## Homo sapiens AMMECR1 (Nuclear protein AMMECR1)

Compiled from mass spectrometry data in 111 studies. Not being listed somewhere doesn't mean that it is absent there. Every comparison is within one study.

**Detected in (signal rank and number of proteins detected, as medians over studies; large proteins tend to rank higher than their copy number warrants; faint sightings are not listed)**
K562 cells; #3300 of 7200 (12 studies, middle half 2700 to 3900)
HEK293 cells; #3700 of 7700 (9 studies, middle half 3100 to 5300)
Ramos cells; #3600 of 6600 (3 studies, 2900 to 4200)
A549 cells; #4300 of 8600 (2 studies, 3700 to 4800)
A431 cells; #4100 of 7900 (1 study)
PSN1 cells; #4400 of 8900 (1 study)
NCI-H1975 cells; #4100 of 7900 (1 study)
melanoma cells; #4000 of 7400 (1 study)
SET-2 cells; #3600 of 5900 (1 study)
H460 cells; #3900 of 6500 (1 study)
MCF7 cells; #4200 of 7700 (4 studies, 3500 to 4900)
SK-MEL-147 cells; #4300 of 8000 (1 study)
HAP1 cells; #4100 of 7300 (4 studies, 3700 to 4600)
HEK293T cells; #4300 of 7800 (7 studies, 2700 to 5400)
lymphoma cell lines; #4700 of 9100 (1 study)
Mast97 cells; #4600 of 8700 (1 study)
MAST109 cells; #4600 of 8700 (1 study)
embryonic stem cells; #4700 of 9000 (3 studies, 3900 to 5900)
colorectal tumor; #5000 of 10000 (1 study)
induced pluripotent stem cells; #4500 of 7900 (6 studies, 3100 to 6000)
LNCaP cells; #4500 of 7800 (2 studies, 3700 to 5300)
SW620 cells; #4600 of 7900 (1 study)
OPM-2 cells; #4700 of 8100 (1 study)
LP-1 cells; #4700 of 8100 (1 study)
LPS141 cells; #4700 of 8200 (1 study)
prostate cancer cells; #5200 of 9600 (1 study)
MEG-01 cells; #4500 of 7400 (1 study)
THP-1 cells; #4200 of 6200 (2 studies, 4100 to 4300)
293T cells (Homo sapiens with Severe acute respiratory syndrome coronavirus 2); #4700 of 7600 (1 study)
NALM-6 cells; #4800 of 8100 (1 study)
293T cells; #4700 of 7600 (1 study)
OECM-1 cells; #4400 of 6700 (1 study)
SH-SY5Y cells; #5200 of 9400 (3 studies, 5000 to 6400)
glioma stem cells; #4500 of 7000 (1 study)
SW480 cells; #5000 of 8200 (2 studies, 4100 to 5900)
Merkel cell carcinoma xenograft tumor (Homo sapiens with Mus musculus); #5700 of 11000 (1 study)
SUM159PT cells; #4700 of 7200 (1 study)
KM12 cells; #4500 of 6700 (1 study)
Flp-In 293 cells; #4900 of 7700 (1 study)
PANC-1 cells; #5200 of 8600 (1 study)
H441 cells; #4900 of 7700 (2 studies, 4600 to 5300)
MCF10A cells; #5100 of 8300 (2 studies, 4000 to 6300)
cholangiocytes; #4900 of 7500 (1 study)
TIG-3 cells; #4600 of 6700 (1 study)
DLD-1 cells; #5500 of 9300 (2 studies, 4900 to 6200)
Calu-3 cells (Homo sapiens with Severe acute respiratory syndrome coronavirus 2); #4900 of 7400 (1 study)
Huh7 cells; #5900 of 10000 (2 studies, 4900 to 6800)
BLM cells; #5100 of 7700 (1 study)
NCI-H660 cells; #5700 of 9500 (1 study)
HT-29 cells; #5700 of 9400 (2 studies, 5600 to 5900)
KCNR cells; #5500 of 8700 (1 study)
Jurkat cells; #5600 of 8800 (2 studies, 5400 to 5800)
trophectoderm-like cells; #5600 of 8600 (1 study)
embryoid bodies; #5900 of 9500 (1 study)
foreskin fibroblasts; #5800 of 9000 (1 study)
MDA-MB-468 cells; #5800 of 8800 (2 studies, 4300 to 7300)
HEK293 Flp-In cells; #5800 of 8400 (1 study)
T-REx-293 cells; #5900 of 8900 (1 study)
IMR-90 cells; #5900 of 8500 (1 study)
PC-3 cells; #6300 of 9000 (1 study)

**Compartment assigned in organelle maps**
cytosol (UniProt gives nucleus); NCI-H2009 cells

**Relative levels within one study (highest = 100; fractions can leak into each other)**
BT-549 cells 100, MCF7 cells 72, HCC1937 cells 71, SK-BR-3 cells 69, down to HCC1569 cells 52
MDA-MB-468 cells 100, BT-549 cells 93, SUM185PE cells 71, MDA-MB-231 cells 69, down to HCC1599 cells 52
697 cells 100, TANOUE cells 88, Kasumi-9 cells 86, P30-OHKUBO cells 71, down to MOLT-13 cells 16
CAL-33 cells 100, HEK293T cells 93, SK-N-AS cells 50, Jurkat cells 25
K562 cells 100, A431 cells 81, NCI-H1975 cells 79, SK-MEL-147 cells 69, down to Jurkat cells 35
K562 cells 100, MCF7 cells 58, HEK293 cells 51, U2OS cells 9, down to RKO cells 3
K562 cells 100, MOLM-16 cells 97, NOMO-1 cells 22

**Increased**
CR-1-31-B (10 nM, 36 h) vs DMSO — human A375 melanoma cells — 3-fold (n=4)
adrenocortical tumour vs normal adrenal tissue — adrenal gland tissue from children — 1.7-fold (n=32)
EBV infection (2 days) vs uninfected — primary B cells isolated from human peripheral blood and cultured — 3.2-fold (n=3)
EBV infection (4 days) vs uninfected — primary B cells isolated from human peripheral blood and cultured — 3.4-fold (n=3)
EBV infection (7 days) vs uninfected — primary B cells isolated from human peripheral blood and cultured — 2.9-fold (n=3)
EBV infection (14 days) vs uninfected — primary B cells isolated from human peripheral blood and cultured — 2.4-fold (n=3)
EBV infection (28 days) vs uninfected — primary B cells isolated from human peripheral blood and cultured — 2.5-fold (n=3)
FBL knockdown vs scrambled control, 96 h — cultured human cells — 1.4-fold (n=3)
heat shock vs control — crude chromatin fraction of human HEK293 cells — 3.5-fold (n=3)
heat shock followed by recovery vs control — crude chromatin fraction of human HEK293 cells — 3-fold (n=3)
iPSC 201B7 vs parental dermal fibroblasts — human induced pluripotent stem cells 201B7 vs human dermal fibroblasts HDF1388 in culture — quantified only in iPSC (n=3)
passage 0 vs day 17 of differentiation — human induced pluripotent stem cells differentiated into keratinocytes in culture — 1.8-fold (n=5)
day 4 of differentiation vs day 0 iPSCs — human Ff-I01 iPSCs differentiated into hepatocyte-like cells in 2D culture — 2.6-fold (n=2)
day 7 of differentiation vs day 0 iPSCs — human Ff-I01 iPSCs differentiated into hepatocyte-like cells in 2D culture — 1.3-fold (n=3)
imatinib-resistant ImR vs parental K562, both drug-free — human K562 chronic myeloid leukemia cells and their imatinib-resistant derivative ImR — 2.9-fold (n=4)
long-term estrogen deprivation vs parental regular medium — human MCF7 breast cancer cells — 2.8-fold (n=3)

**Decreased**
BRAF-inhibitor-resistant A375R vs parental A375, both DMSO-treated — BRAF-inhibitor-resistant human A375R melanoma cells selected with PLX4032 vs human A375 melanoma cells — quantified only in A375 DMSO (n=4)
term vs second trimester gestation — extracellular vesicles isolated from human amniotic fluid — 3.9-fold (n=6)
embryoid body differentiation vs undifferentiated stem cells — embryoid bodies differentiated from human H9 embryonic stem cells vs human H9 embryonic stem cells — 1.6-fold (n=3)
embryoid body differentiation vs undifferentiated stem cells — embryoid bodies differentiated from human HS980 embryonic stem cells vs human HS980 embryonic stem cells — 1.5-fold (n=3)
5 µM FRB44 vs untreated — patient-derived GNS166 glioma stem cells cultured as adherent neural stem cell cultures — 2.3-fold (n=4)
5 µM FRB56 vs untreated — patient-derived GNS166 glioma stem cells cultured as adherent neural stem cell cultures — 2.4-fold (n=4)
NUP58 hypomorphic mutant clones vs empty vector control, both early passage — human HAP1 cells — 1.4-fold (n=3)
gefitinib-resistant HCC827/GR vs parental HCC827 — human HCC827 lung adenocarcinoma cells — 2.4-fold (n=3)
chronic heat stress 39 °C for 4 days vs 37 °C, wild type — human HEK293T cells — 2-fold (n=3)
chronic heat stress 39 °C for 4 days vs 37 °C, Hsp90α knockout — human HEK293T cells — 2.1-fold (n=3)
chronic heat stress 39 °C for 4 days vs 37 °C, Hsp90β knockout — human HEK293T cells — 1.7-fold (n=3)
DMAC1 knockout vs wild type — human HEK293T cells — 1.7-fold (n=3)
replicative senescent vs proliferative, both ATP-supplemented — NP-40-soluble fraction of human IMR90 lung fibroblasts — 2-fold (n=4)
replicative senescence vs proliferative cells — human IMR90 lung fibroblasts — 1.9-fold (n=4)
Ngn2-induced neurons (18 days) vs hiPSCs — human hiPSC-derived Ngn2-induced neurons vs human hiPSCs — 17-fold (n=2)
day 1 vs day 0 of neuronal differentiation — H9 human embryonic stem cells differentiating into induced neurons by NGN2 induction — 1.3-fold (n=2)
day 2 vs day 0 of neuronal differentiation — H9 human embryonic stem cells differentiating into induced neurons by NGN2 induction — 1.9-fold (n=2)
day 4 vs day 0 of neuronal differentiation — H9 human embryonic stem cells differentiating into induced neurons by NGN2 induction — 2.4-fold (n=2)
day 6 vs day 0 of neuronal differentiation — H9 human embryonic stem cells differentiating into induced neurons by NGN2 induction — 3.2-fold (n=2); this study has 3 more such comparisons
day 3 of neuronal differentiation vs undifferentiated iPSCs — human KOLF2.1J iPSCs differentiated into neurons in culture — 2.9-fold (n=5)
day 7 of neuronal differentiation vs undifferentiated iPSCs — human KOLF2.1J iPSCs differentiated into neurons in culture — quantified only in day 0 (n=5)
day 10 of neuronal differentiation vs undifferentiated iPSCs — human KOLF2.1J iPSCs differentiated into neurons in culture — quantified only in day 0 (n=5)
day 14 of neuronal differentiation vs undifferentiated iPSCs — human KOLF2.1J iPSCs differentiated into neurons in culture — quantified only in day 0 (n=5)
day 21 of neuronal differentiation vs undifferentiated iPSCs — human KOLF2.1J iPSCs differentiated into neurons in culture — quantified only in day 0 (n=5)
day 11 of differentiation vs day 0 iPSCs — human Ff-I01 iPSCs differentiated into hepatocyte-like cells in 2D culture — 1.4-fold (n=3)
day 13 of differentiation vs day 0 iPSCs — human Ff-I01 iPSCs differentiated into hepatocyte-like cells in 2D culture — 1.8-fold (n=3)
day 17 of differentiation vs day 0 iPSCs — human Ff-I01 iPSCs differentiated into hepatocyte-like cells in 2D culture — 2.5-fold (n=2)
day 21 of differentiation vs day 0 iPSCs — human Ff-I01 iPSCs differentiated into hepatocyte-like cells in 2D culture — 2.3-fold (n=3)
heat shock (0 h recovery) vs mock shock — NP-40-soluble proteins of human K562 cells — 1.5-fold (n=3)
heat shock (1 h recovery) vs mock shock — NP-40-soluble proteins of human K562 cells — 1.6-fold (n=3)
heat shock (2 h recovery) vs mock shock — NP-40-soluble proteins of human K562 cells — 1.4-fold (n=3)
compound T (48 h) vs DMSO — human LNCaP cells — 1.7-fold (n=3)
CD44 siRNA knockdown vs control — human MDA-MB-231 breast cancer cells — 1.3-fold (n=3)
palbociclib (7 days) vs DMSO, in serum-containing medium — human MDA-MB-231 breast cancer cells — 1.7-fold (n=2)
palbociclib (7 days) vs DMSO, serum-free medium for the last 24 h — human MDA-MB-231 breast cancer cells — 1.5-fold (n=3)
JWJ-01-306 (5 days) vs DMSO — human pancreatic ductal adenocarcinoma cells — 2.1-fold (n=3)
hypoxia vs normoxia, both at pH 6.4 — human SW1222 colorectal cancer cells — 1.6-fold (n=3)
acidic pH 6.4 vs pH 7.4, both in hypoxia — human SW1222 colorectal cancer cells — 1.7-fold (n=3)
SW620 vs SW480 cells — human SW620 colorectal adenocarcinoma cells vs human SW480 colorectal adenocarcinoma cells — 1.4-fold (n=3)
temozolomide for 6 days vs untreated — human U251 glioblastoma cells under continuous temozolomide treatment — 2-fold (n=5)
prostratin vs untreated — human U937 promonocytic cells — 1.4-fold (n=3)

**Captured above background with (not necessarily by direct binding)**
GST-Spike tail (1237-1273) pull-down vs GST alone — glutathione-Sepharose pull-downs from human 293T cell lysate — quantified only in Full tail (n=3)
GlcNAz labeling vs no GlcNAz — GlcNAz click-chemistry pull-downs from human HEK293T cells — 6.6-fold (n=3)
NUDT5 Y74F-3xFlag pull-down vs untagged control pull-down — anti-FLAG pull-downs from human HEK293T cells — 2.3-fold (n=3, technical repeats)

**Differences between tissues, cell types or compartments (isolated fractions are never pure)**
foreskin fibroblasts vs H9 embryonic stem cells — Homo sapiens — 1.6-fold lower (n=3)
HLE cells vs PH5CH hepatocytes — Homo sapiens — 6-fold higher (n=3)

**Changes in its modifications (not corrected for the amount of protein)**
S15 phosphorylation (Q9Y4X0): 2 µM rosiglitazone vs solvent control — differentiated human SGBS adipocytes at day 12 — 2.3-fold lower (n=4)
S16 phosphorylation (Q9Y4X0): 10% serum (10 min) vs untreated — human BT-474 cells — 12-fold lower (n=4)
S16 phosphorylation (Q9Y4X0): MRTX1257 (24 h) vs DMSO — human NCI-H358 lung cancer cells — 1.7-fold lower (n=4)
S16 phosphorylation (Q9Y4X0): MRTX1257 (72 h) vs DMSO — human NCI-H358 lung cancer cells — 2.6-fold lower (n=4)
S16 phosphorylation (Q9Y4X0): MRTX1257 (24 h) vs DMSO — human SW837 colorectal cancer cells — 1.6-fold lower (n=4)